Metabolites identified in culture extracts of Pseudomonas aeruginosa strain TUEPA

Pseudomonas aeruginosa strain TUEPA was grown in DMBgly medium, and its culture extract was analysed by liquid chromatography with tandem mass spectrometry. The fragment spectra were grouped by molecular networking and matched to spectral libraries. The data come from a collection of Pseudomonas, Streptomyces and Nocardia strains used to link biosynthetic gene clusters in bacterial genomes to the specialised metabolites they make.

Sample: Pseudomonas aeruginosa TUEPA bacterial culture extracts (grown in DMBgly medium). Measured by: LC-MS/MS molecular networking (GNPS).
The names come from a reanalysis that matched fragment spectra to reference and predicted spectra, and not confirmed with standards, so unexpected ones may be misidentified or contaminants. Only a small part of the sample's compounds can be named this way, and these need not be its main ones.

* 2-(Hept-2-en-1-yl)quinolin-4(1H)-one
* Aerugine
* C4-homoserine lactone
* Dihydroaeruginoic acid
* Indole-3-carboxylic acid
* Kynurenine
* N-Formylkynurenine

Most of the matched compounds belong to pathways typical of P. aeruginosa. C4-homoserine lactone is the signal of the rhl quorum-sensing system, and the heptenyl 4-quinolone is an alkylquinolone of the kind made by the pqs system. Dihydroaeruginoic acid and aerugine derive from the pyochelin siderophore pathway, while kynurenine and N-formylkynurenine are intermediates of tryptophan breakdown through the kynurenine pathway, which supplies anthranilate for quinolone synthesis.